Title: Tagged DICER pull-down versus control pull-down in uninfected human HEK293T cells, second experiment

FLAG-HA-tagged human DICER was expressed in DICER-knockout HEK293T cells to restore its function and was captured with anti-HA beads from mock-infected cells. An anti-MYC pull-down from the same cells measures nonspecific background. DICER normally acts with TRBP (TARBP2) and Argonaute-2 to process double-stranded RNA into small RNAs that guide gene silencing.

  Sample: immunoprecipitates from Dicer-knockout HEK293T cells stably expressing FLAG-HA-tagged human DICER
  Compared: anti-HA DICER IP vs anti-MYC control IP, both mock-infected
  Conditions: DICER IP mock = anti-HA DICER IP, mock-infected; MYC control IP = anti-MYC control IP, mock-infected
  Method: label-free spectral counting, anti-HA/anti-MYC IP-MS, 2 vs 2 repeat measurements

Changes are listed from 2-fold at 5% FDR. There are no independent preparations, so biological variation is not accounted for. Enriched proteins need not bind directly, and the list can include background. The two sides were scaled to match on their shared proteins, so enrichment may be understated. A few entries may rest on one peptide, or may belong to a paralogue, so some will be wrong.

Of 1043 proteins compared, 15 were enriched.

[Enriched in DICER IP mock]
  DICER1 (Endoribonuclease Dicer) [Q9UPY3]  450-fold, 2/2 agree

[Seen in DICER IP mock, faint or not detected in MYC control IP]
  TARBP2 (RISC-loading complex subunit TARBP2) [Q15633]  2/2 replicates
  RPS27A (Ubiquitin-ribosomal protein eS31 fusion protein) [P62979]  2/2 replicates
  RRBP1 (Ribosome-binding protein 1) [Q9P2E9]  2/2 replicates
  RPL32 (Large ribosomal subunit protein eL32) [P62910]  2/2 replicates
  RPL17 (Large ribosomal subunit protein uL22) [P18621]  2/2 replicates
  RPS26 (Small ribosomal subunit protein eS26) [P62854]  2/2 replicates
  RPS15 (Small ribosomal subunit protein uS19) [P62841]  2/2 replicates
  RPL27 (Large ribosomal subunit protein eL27) [P61353]  2/2 replicates
  AGO2 (Protein argonaute-2) [Q9UKV8]  2/2 replicates
  RBM4 (RNA-binding protein 4) [Q9BWF3]  2/2 replicates
  EDF1 (Endothelial differentiation-related factor 1) [O60869]  2/2 replicates
  MTDH (Protein LYRIC) [Q86UE4]  2/2 replicates
  SNX15 (Sorting nexin-15) [Q9NRS6]  2/2 replicates
  CCDC124 (Coiled-coil domain-containing protein 124) [Q96CT7]  2/2 replicates

DICER is recovered together with TRBP and Argonaute-2, the core partners it uses to load small RNAs into the silencing complex. Several ribosomal proteins also co-purify, which is common in pull-downs of RNA-binding proteins and may be mediated by RNA. The two replicates per condition are technical repeats from one cell line, not independent biological samples.